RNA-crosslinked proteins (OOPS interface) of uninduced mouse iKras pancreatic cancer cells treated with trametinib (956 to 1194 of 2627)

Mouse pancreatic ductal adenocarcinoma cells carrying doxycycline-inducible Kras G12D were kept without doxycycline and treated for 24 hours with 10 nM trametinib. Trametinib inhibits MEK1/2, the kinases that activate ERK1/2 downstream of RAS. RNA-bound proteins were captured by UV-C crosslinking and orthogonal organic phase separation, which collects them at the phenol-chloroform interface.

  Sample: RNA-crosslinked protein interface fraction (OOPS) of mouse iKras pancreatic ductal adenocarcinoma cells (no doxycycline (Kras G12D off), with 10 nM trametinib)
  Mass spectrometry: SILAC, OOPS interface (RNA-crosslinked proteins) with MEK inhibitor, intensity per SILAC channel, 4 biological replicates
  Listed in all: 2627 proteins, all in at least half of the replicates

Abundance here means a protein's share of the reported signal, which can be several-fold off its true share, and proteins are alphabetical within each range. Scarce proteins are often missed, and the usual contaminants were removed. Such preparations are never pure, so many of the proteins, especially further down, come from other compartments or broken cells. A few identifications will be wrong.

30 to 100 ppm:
gene name	protein id	protein name	known location
Abcb1a/Abcb1b	P21447	ATP-dependent translocase ABCB1	cell membrane and apical cell membrane
Abcg2	Q7TMS5	Broad substrate specificity ATP-binding cassette transporter ABCG2	cell membrane and apical cell membrane
Acaa1a/Acaa1b	Q921H8	3-ketoacyl-CoA thiolase A, peroxisomal	peroxisome
Acat2	Q8CAY6	Acetyl-CoA acetyltransferase, cytosolic	cytoplasm and cytosol
Acp1	Q9D358	Low molecular weight phosphotyrosine protein phosphatase	cytoplasm
Adam10	O35598	Disintegrin and metalloproteinase domain-containing protein 10	cell membrane and Golgi
Adnp	Q9Z103	Activity-dependent neuroprotector homeobox protein	nucleus and chromosome
Agrn	A2ASQ1	Agrin	synapse and cell membrane
Aip	O08915	AH receptor-interacting protein	cytoplasm
Akap8l	Q9R0L7	A-kinase anchor protein 8-like	nucleus and pml body
Anpep	P97449	Aminopeptidase N	cell membrane
Arfgap3	Q9D8S3	ADP-ribosylation factor GTPase-activating protein 3	cytoplasm and Golgi
Arpc2	Q9CVB6	Actin-related protein 2/3 complex subunit 2	cytoplasm and cytoskeleton
Asah1	Q9WV54	Acid ceramidase	lysosome and secreted
Ascc2	Q91WR3	Activating signal cointegrator 1 complex subunit 2	nucleus
Asns	Q61024	Asparagine synthetase [glutamine-hydrolyzing]	
Atp5po	Q9DB20	ATP synthase peripheral stalk subunit OSCP, mitochondrial	mitochondrion
Atp6v1a	P50516	V-type proton ATPase catalytic subunit A	cytoplasm and cytosol
Bag6	Q9Z1R2	Large proline-rich protein BAG6	cytoplasm and cytosol
Bicc1	Q99MQ1	Protein bicaudal C homolog 1	cytoplasm
Bod1l	E9Q6J5	Biorientation of chromosomes in cell division protein 1-like 1	chromosome
Btf3	Q64152	Transcription factor BTF3	cytoplasm and nucleus
Cacna2d1	O08532	Voltage-dependent calcium channel subunit alpha-2/delta-1	membrane and cell membrane
Cactin	Q9CS00	Splicing factor Cactin	nucleus and cytoplasm
Cacybp	Q9CXW3	Calcyclin-binding protein	nucleus and cytoplasm
Calcoco1	Q8CGU1	Calcium-binding and coiled-coil domain-containing protein 1	cytoplasm and nucleus
Capza1	P47753	F-actin-capping protein subunit alpha-1	cytoplasm and cytoskeleton
Cask	O70589	Peripheral plasma membrane protein CASK	nucleus and cytoplasm
Cct7	P80313	T-complex protein 1 subunit eta	cytoplasm
Cdc37	Q61081	Hsp90 co-chaperone Cdc37	cytoplasm
Cdc5l	Q6A068	Cell division cycle 5-like protein	nucleus and cytoplasm
Cdh13	Q9WTR5	Cadherin-13	cell membrane and cytoplasm
Cdk5	P49615	Cyclin-dependent kinase 5	nucleus and cytoplasm
Cndp2	Q9D1A2	Cytosolic non-specific dipeptidase	cytoplasm
Cobll1	Q3UMF0	Cordon-bleu protein-like 1	
Coil	Q5SU73	Coilin	nucleus and cajal body
Copa	Q8CIE6	Coatomer subunit alpha	cytoplasm and Golgi
Coro1c	Q9WUM4	Coronin-1C	cell membrane and cell projection
Cox5a	P12787	Cytochrome c oxidase subunit 5A, mitochondrial	mitochondrion
Cpsf7	Q8BTV2	Cleavage and polyadenylation specificity factor subunit 7	nucleus and cytoplasm
Crkl	P47941	Crk-like protein	
Cwc22	Q8C5N3	Pre-mRNA-splicing factor CWC22 homolog	nucleus
Cyb5b	Q9CQX2	Cytochrome b5 type B	mitochondrion
Cyfip1/Cyfip2	Q7TMB8	Cytoplasmic FMR1-interacting protein 1	cytoplasm and perinuclear region
Dag1	Q62165	Dystroglycan 1	secreted and extracellular space
Dbi	P31786	Acyl-CoA-binding protein	endoplasmic reticulum and Golgi
Dctn2	Q99KJ8	Dynactin subunit 2	cytoplasm and cytoskeleton
Dhx57	Q6P5D3	Putative ATP-dependent RNA helicase DHX57	
Dido1	Q8C9B9	Death-inducer obliterator 1	cytoplasm and nucleus
Dld	O08749	Dihydrolipoyl dehydrogenase, mitochondrial	mitochondrion and nucleus
Dnmt1	P13864	DNA (cytosine-5)-methyltransferase 1	nucleus and cytoplasm
Dsg2	O55111	Desmoglein-2	cell membrane and cell junction
Ece1	Q4PZA2	Endothelin-converting enzyme 1	cell membrane
Echs1	Q8BH95	Enoyl-CoA hydratase, mitochondrial	mitochondrion
Edc3	Q8K2D3	Enhancer of mRNA-decapping protein 3	cytoplasm and p-body
Eea1	Q8BL66	Early endosome antigen 1	cytoplasm and early endosome membrane
Ehd4	Q9EQP2	EH domain-containing protein 4	early endosome membrane and recycling endosome membrane
Eif2ak2	Q03963	Interferon-induced, double-stranded RNA-activated protein kinase	cytoplasm and nucleus
Eif4e	P63073	Eukaryotic translation initiation factor 4E	cytoplasm and p-body
Epha2	Q03145	Ephrin type-A receptor 2	cell membrane and cell projection
Eps8	Q08509	Epidermal growth factor receptor kinase substrate 8	cytoplasm and cell cortex
Esd	Q9R0P3	S-formylglutathione hydrolase	cytoplasm and cytoplasmic vesicle
Etfb	Q9DCW4	Electron transfer flavoprotein subunit beta	mitochondrion
F11r	O88792	Junctional adhesion molecule A	cell junction and tight junction
Fabp5	Q05816	Fatty acid-binding protein 5	cytoplasm and nucleus
Fhl3	Q9R059	Four and a half LIM domains protein 3	nucleus and cytoplasm
Fkbp10	Q61576	Peptidyl-prolyl cis-trans isomerase FKBP10	endoplasmic reticulum
Gclm	O09172	Glutamate--cysteine ligase regulatory subunit	
Glmp	Q9JHJ3	Glycosylated lysosomal membrane protein	lysosome
Glo1	Q9CPU0	Lactoylglutathione lyase	
Glrx3	Q9CQM9	Glutaredoxin-3	cytoplasm and cytosol
Glrx5	Q80Y14	Glutaredoxin-related protein 5, mitochondrial	mitochondrion
Gnl2	Q99LH1	Nucleolar GTP-binding protein 2	nucleus and nucleolus
Gnl3l	Q6PGG6	Guanine nucleotide-binding protein-like 3-like protein	nucleus and nucleolus
Golim4	Q8BXA1	Golgi integral membrane protein 4	Golgi and endosome membrane
Gpi	P06745	Glucose-6-phosphate isomerase	cytoplasm and secreted
Gsr	P47791	Glutathione reductase, mitochondrial	mitochondrion and cytoplasm
Gtpbp1	O08582	GTP-binding protein 1	cytoplasm
Gyg1	Q9R062	Glycogenin-1	cytoplasm and nucleus
H1-3	P43277	Histone H1.3	nucleus and chromosome
H1-4	P43274	Histone H1.4	nucleus and chromosome
H2ac20/Hist2h2aa1	Q64523	Histone H2A type 2-C	nucleus and chromosome
Heatr1	G3X9B1	HEAT repeat-containing protein 1	
Hint1	P70349	Adenosine 5'-monophosphoramidase HINT1	cytoplasm and nucleus
Hspa1a/Hspa1b	Q61696	Heat shock 70 kDa protein 1A	cytoplasm and nucleus
Hspa4l	P48722	Heat shock 70 kDa protein 4L	cytoplasm and nucleus
Hspe1	Q64433	10 kDa heat shock protein, mitochondrial	mitochondrion
Htatsf1	Q8BGC0	17S U2 SnRNP complex component HTATSF1	nucleus and chromosome
Hypk	Q9CR41	Huntingtin-interacting protein K	nucleus and cytoplasm
Iars1	Q8BU30	Isoleucine--tRNA ligase, cytoplasmic	cytoplasm and cytosol
Idh3a	Q9D6R2	Isocitrate dehydrogenase [NAD] subunit alpha, mitochondrial	mitochondrion
Igf1r	Q60751	Insulin-like growth factor 1 receptor	cell membrane
Inava	Q7TN12	Innate immunity activator protein	nucleus and cytoplasm
Itga5	P11688	Integrin alpha-5	cell membrane and cell junction
Kif13b	E9Q4K7	Kinesin-like protein	
Kirrel1	Q80W68	Kin of IRRE-like protein 1	cell membrane
Krt20	Q9D312	Keratin, type I cytoskeletal 20	
Lad1	P57016	Ladinin-1	secreted and extracellular space
Lamp1	P11438	Lysosome-associated membrane glycoprotein 1	lysosome and endosome membrane
Lgmn	O89017	Legumain	lysosome
Lin7c/Lin7a	O88952	Protein lin-7 homolog C	cell membrane and basolateral cell membrane
Lonp1	Q8CGK3	Lon protease homolog, mitochondrial	mitochondrion
Lsg1	Q3UM18	Large subunit GTPase 1 homolog	cytoplasm and endoplasmic reticulum
Lsm14a	Q8K2F8	Protein LSM14 homolog A	cytoplasm and p-body
Lsr	Q99KG5	Lipolysis-stimulated lipoprotein receptor	cell membrane and cell junction
Luc7l	Q9CYI4	Putative RNA-binding protein Luc7-like 1	
Luzp1	Q8R4U7	Leucine zipper protein 1	cytoplasm and cytoskeleton
Lzts2	Q91YU6	Leucine zipper putative tumor suppressor 2	cytoplasm and cytoskeleton
Maoa	Q64133	Amine oxidase [flavin-containing] A	mitochondrion
Map1s	Q8C052	Microtubule-associated protein 1S	nucleus and cytoplasm
Mcm2	P97310	DNA replication licensing factor MCM2	nucleus and chromosome
Mcm7	Q61881	DNA replication licensing factor MCM7	nucleus and chromosome
Mdh1	P14152	Malate dehydrogenase, cytoplasmic	cytoplasm and cytosol
Memo1	Q91VH6	Protein MEMO1	
Mepce	Q8K3A9	7SK snRNA methylphosphate capping enzyme	nucleus
Metap2	O08663	Methionine aminopeptidase 2	cytoplasm
Mrpl3	Q99N95	Large ribosomal subunit protein uL3m	mitochondrion
Mrps5	Q99N87	Small ribosomal subunit protein uS5m	mitochondrion
Mtrex	Q9CZU3	Exosome RNA helicase MTR4	nucleus and nucleoplasm
Myadm	O35682	Myeloid-associated differentiation marker	membrane
Myo1d	Q5SYD0	Unconventional myosin-Id	cytoplasm and perikaryon
Myo6	Q64331	Unconventional myosin-VI	Golgi and nucleus
Naa40	Q8VE10	N-alpha-acetyltransferase 40	cytoplasm and nucleus
Ncbp1	Q3UYV9	Nuclear cap-binding protein subunit 1	nucleus and cytoplasm
Ndrg1	Q62433	Protein NDRG1	cytoplasm and cytosol
Ndufs1	Q91VD9	NADH-ubiquinone oxidoreductase 75 kDa subunit, mitochondrial	mitochondrion
Nes	Q6P5H2	Nestin	
Nherf2	Q9JHL1	Na(+)/H(+) exchange regulatory cofactor NHE-RF2	endomembrane system and nucleus
Nop14	Q8R3N1	Nucleolar protein 14	nucleus and nucleolus
Nop9	Q8BMC4	Nucleolar protein 9	
Nrbp1	Q99J45	Nuclear receptor-binding protein	cytoplasm and cell cortex
Nsa2	Q9CR47	Ribosome biogenesis protein NSA2 homolog	nucleus and nucleolus
Nt5c	Q9JM14	5'(3')-deoxyribonucleotidase, cytosolic type	cytoplasm
Nudt21	Q9CQF3	Cleavage and polyadenylation specificity factor subunit 5	nucleus and cytoplasm
Nup50	Q9JIH2	Nuclear pore complex protein Nup50	nucleus and nuclear pore complex
Ogt	Q8CGY8	UDP-N-acetylglucosamine--peptide N-acetylglucosaminyltransferase 110 kDa subunit	cytoplasm and nucleus
Osbpl3	Q9DBS9	Oxysterol-binding protein-related protein 3	endoplasmic reticulum and cytoplasm
Palld	Q9ET54	Palladin	cytoplasm and cytoskeleton
Park7	Q99LX0	Parkinson disease protein 7 homolog	cell membrane and cytoplasm
Patl1	Q3TC46	Protein PAT1 homolog 1	cytoplasm and p-body
Pcnt	P48725	Pericentrin	cytoplasm and cytoskeleton
Pdcd6	P12815	Programmed cell death protein 6	endoplasmic reticulum and cytoplasmic vesicle
Pds5a	Q6A026	Sister chromatid cohesion protein PDS5 homolog A	nucleus
Pes1	Q9EQ61	Pescadillo homolog	nucleus and nucleolus
Pfas	Q5SUR0	Phosphoribosylformylglycinamidine synthase	cytoplasm
Phf14	Q9D4H9	PHD finger protein 14	nucleus and chromosome
Phf3	B2RQG2	PHD finger protein 3	
Plekha7	Q3UIL6	Pleckstrin homology domain-containing family A member 7	cell junction and adherens junction
Plscr3	Q9JIZ9	Phospholipid scramblase 3	mitochondrion and nucleus
Ppa2	Q91VM9	Inorganic pyrophosphatase 2, mitochondrial	mitochondrion
Ppfia1	B2RXW8	Ppfia1 protein	
Ppig	A2AR02	Peptidyl-prolyl cis-trans isomerase G	nucleus
Ppp1cb	P62141	Serine/threonine-protein phosphatase PP1-beta catalytic subunit	cytoplasm and nucleus
Ppp1r14b	Q62084	Protein phosphatase 1 regulatory subunit 14B	cytoplasm
Ppp1r18	Q8BQ30	Phostensin	cytoplasm and cytoskeleton
Prmt1	Q9JIF0	Protein arginine N-methyltransferase 1	nucleus and nucleoplasm
Prpf38b	Q80SY5	Pre-mRNA-splicing factor 38B	nucleus
Prpf6	Q91YR7	Pre-mRNA-processing factor 6	nucleus and nucleoplasm
Psma5	Q9Z2U1	Proteasome subunit alpha type-5	cytoplasm and nucleus
Psmc4	P54775	26S proteasome regulatory subunit 6B	cytoplasm and nucleus
Psmd2	Q8VDM4	26S proteasome non-ATPase regulatory subunit 2	
Psmd7	P26516	26S proteasome non-ATPase regulatory subunit 7	
Psme1	P97371	Proteasome activator complex subunit 1	
Psme2	P97372	Proteasome activator complex subunit 2	
Ptges3	Q9R0Q7	Prostaglandin E synthase 3	cytoplasm
Pxn	Q8VI36	Paxillin	cytoplasm and cytoskeleton
Qars1	Q8BML9	Glutamine--tRNA ligase	cytoplasm and cytosol
Rab10	P61027	Ras-related protein Rab-10	cytoplasmic vesicle membrane and Golgi
Rab2a	P53994	Ras-related protein Rab-2A	endoplasmic reticulum and melanosome
Rab7a	P51150	Ras-related protein Rab-7a	cytoplasmic vesicle and phagosome membrane
Ranbp3	Q9CT10	Ran-binding protein 3	cytoplasm and nucleus
Rbm12b1	Q80YR9	RNA-binding protein 12B-A	
Rbm26	Q6NZN0	RNA-binding protein 26	
Rbm34	Q8C5L7	RNA-binding protein 34	nucleus and nucleolus
Rbm38/Rbm24	Q62176	RNA-binding protein 38	cytoplasm and cytosol
Rnaset2b	Q5FWA0	Ribonuclease T2	
Rnf213	E9Q555	E3 ubiquitin-protein ligase RNF213	cytoplasm and cytosol
Rnf214	Q8BFU3	RING finger protein 214	
Rpf2	Q9JJ80	Ribosome production factor 2 homolog	nucleus and nucleolus
Rpl3	P27659	Large ribosomal subunit protein uL3	nucleus and nucleolus
Rpl32	P62911	Large ribosomal subunit protein eL32	cytoplasm
Rplp2	P99027	Large ribosomal subunit protein P2	
Rps17	P63276	Small ribosomal subunit protein eS17	cytoplasm and nucleus
Rsf1	E9PWW9	Remodeling and spacing factor 1	
Samhd1	Q60710	Deoxynucleoside triphosphate triphosphohydrolase SAMHD1	nucleus and chromosome
Scaf8	Q6DID3	SR-related and CTD-associated factor 8	nucleus
Scpep1	Q920A5	Retinoid-inducible serine carboxypeptidase	secreted
Scrn1	Q9CZC8	Secernin-1	cytoplasm
Sec23a	Q01405	Protein transport protein Sec23A	cytoplasmic vesicle and copii-coated vesicle membrane
Sec31a	Q3UPL0	Protein transport protein Sec31A	cytoplasm and cytoplasmic vesicle
Serpinb9b	Q9DAV6	R86	
Sh3bgrl	Q9JJU8	Adapter Sh3bgrl	cytoplasm and cytosol
Slc12a9	Q99MR3	Solute carrier family 12 member 9	cell membrane and lysosome
Slc1a5	P51912	Neutral amino acid transporter B(0)	cell membrane and melanosome
Slc25a3	Q8VEM8	Solute carrier family 25 member 3	mitochondrion
Slc4a7	Q8BTY2	Sodium bicarbonate cotransporter 3	basolateral cell membrane and apical cell membrane
Smchd1	Q6P5D8	Structural maintenance of chromosomes flexible hinge domain-containing protein 1	chromosome
Smu1	Q3UKJ7	WD40 repeat-containing protein SMU1	cytoplasm and nucleus
Snrpc	Q62241	U1 small nuclear ribonucleoprotein C	nucleus
Snrpe	P62305	Small nuclear ribonucleoprotein E	cytoplasm and cytosol
Spats2	Q8K1N4	Spermatogenesis-associated serine-rich protein 2	cytoplasm
Srek1	Q8BZX4	Splicing regulatory glutamine/lysine-rich protein 1	nucleus
Sri	Q6P069	Sorcin	cytoplasm and sarcoplasmic reticulum membrane
Srpra	Q9DBG7	Signal recognition particle receptor subunit alpha	endoplasmic reticulum
Stam2	O88811	Signal transducing adapter molecule 2	cytoplasm and early endosome membrane
Surf6	P70279	Surfeit locus protein 6	nucleus and nucleoplasm
Taco1	Q8K0Z7	Translational activator of cytochrome c oxidase 1	mitochondrion
Tcea1	P10711	Transcription elongation factor A protein 1	nucleus
Tcf25	Q8R3L2	Ribosome quality control complex subunit TCF25	nucleus and cytoplasm
Tdrd3	Q91W18	Tudor domain-containing protein 3	cytoplasm and nucleus
Tep1	P97499	Telomerase protein component 1	nucleus and chromosome
Thop1	Q8C1A5	Thimet oligopeptidase	cytoplasm
Tmod3	Q9JHJ0	Tropomodulin-3	cytoplasm and cytoskeleton
Tnrc6b	Q8BKI2	Trinucleotide repeat-containing gene 6B protein	cytoplasm and p-body
Tor1aip1	Q921T2	Torsin-1A-interacting protein 1	nucleus
Tpp2	Q64514	Tripeptidyl-peptidase 2	cytoplasm and nucleus
Trnt1	Q8K1J6	CCA tRNA nucleotidyltransferase 1, mitochondrial	mitochondrion and cytoplasm
Tubb6	Q922F4	Tubulin beta-6 chain	cytoplasm and cytoskeleton
Txndc17	Q9CQM5	Thioredoxin domain-containing protein 17	cytoplasm
Txnrd1	Q9JMH6	Thioredoxin reductase 1, cytoplasmic	cytoplasm
Ube2d3/Ube2d2	P61079	Ubiquitin-conjugating enzyme E2 D3	cell membrane and endosome membrane
Uchl3/Uchl4	Q9JKB1	Ubiquitin carboxyl-terminal hydrolase isozyme L3	cytoplasm
Ufm1	P61961	Ubiquitin-fold modifier 1	nucleus and cytoplasm
Uqcrc1	Q9CZ13	Cytochrome b-c1 complex subunit 1, mitochondrial	mitochondrion
Usp9x	P70398	Ubiquitin carboxyl-terminal hydrolase 9X	cytoplasm and cytosol
Utp3	Q9JI13	Something about silencing protein 10	nucleus and nucleolus
Vasp	P70460	Vasodilator-stimulated phosphoprotein	cytoplasm and cytoskeleton
Vat1	Q62465	Synaptic vesicle membrane protein VAT-1 homolog	cytoplasm and mitochondrion
Vbp1	P61759	Prefoldin subunit 3	cytoplasm and nucleus
Wasf2	Q8BH43	Actin-binding protein WASF2	cytoplasm and cytoskeleton
Wdr26	Q8C6G8	WD repeat-containing protein 26	cytoplasm and nucleus
Wiz	O88286	Protein Wiz	nucleus
Xpo5	Q924C1	Exportin-5	nucleus and cytoplasm
Xrn1	P97789	5'-3' exoribonuclease 1	cytoplasm
Zc3h14	Q8BJ05	Zinc finger CCCH domain-containing protein 14	nucleus
Zc3h7a	E9PWW6	Zinc finger CCCH type containing 7 A	
Zfp36l2	P23949	mRNA decay activator protein ZFP36L2	nucleus and cytoplasm
Znf638	Q61464	Zinc finger protein 638	nucleus
Znf706	Q9D115	Zinc finger protein 706	cytoplasm and nucleus